Title: Macaca mulatta IFITM10 (Cathepsin D)

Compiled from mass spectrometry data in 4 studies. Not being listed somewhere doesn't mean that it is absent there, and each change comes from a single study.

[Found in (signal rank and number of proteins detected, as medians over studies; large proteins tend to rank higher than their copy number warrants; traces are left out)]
- spleen	no. 68 of 6400 (1 study)
- adrenal gland	no. 95 of 7100 (1 study)
- cecum	no. 93 of 6500 (1 study)
- thyroid gland	no. 85 of 5000 (1 study)
- ileocecum	no. 91 of 5300 (1 study)
- pituitary gland	no. 140 of 7200 (1 study)
- thymus	no. 140 of 6800 (1 study)
- stomach	no. 170 of 6600 (1 study)
- duodenum	no. 190 of 5900 (1 study)
- ovary	no. 210 of 4400 (1 study)
- skin of back	no. 230 of 5300 (1 study)
- liver	no. 260 of 4900 (1 study)
- lung	no. 290 of 6200 (1 study)
- frontal pole	no. 290 of 6000 (1 study)
- seminal plasma	no. 150 of 1600 (1 study)
- supramarginal gyrus	no. 300 of 6200 (1 study)
- hippocampus	no. 310 of 5800 (1 study)
- hypothalamus	no. 320 of 6100 (1 study)
- kidney	no. 380 of 5900 (1 study)
- superior temporal gyrus	no. 380 of 6000 (1 study)
- pancreas	no. 380 of 5300 (1 study)
- heart	no. 300 of 3300 (1 study)
- carotid artery	no. 380 of 4500 (1 study)
- fallopian tube	no. 490 of 6400 (1 study)
- femoral artery	no. 370 of 3500 (1 study)
- facial skin	no. 400 of 3400 (1 study)
- aortic arch	no. 570 of 4800 (1 study)
- uterus	no. 600 of 4800 (1 study)
- femoral vein	no. 500 of 3300 (1 study)
- primary visual cortex	no. 320 of 1200 (1 study)
- dorsolateral prefrontal cortex	no. 310 of 1100 (1 study)
- skeletal muscle	no. 430 of 2000 (1 study)
- entorhinal cortex	no. 380 of 1300 (1 study)

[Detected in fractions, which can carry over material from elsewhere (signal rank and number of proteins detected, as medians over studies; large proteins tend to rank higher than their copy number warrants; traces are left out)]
- amniotic fluid, depleted of abundant proteins	no. 330 of 1300 (1 study)

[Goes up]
- elderly (23-27 years) vs young adult (7-8 years) — aortic arch of female rhesus macaques — 2.3-fold (n=4)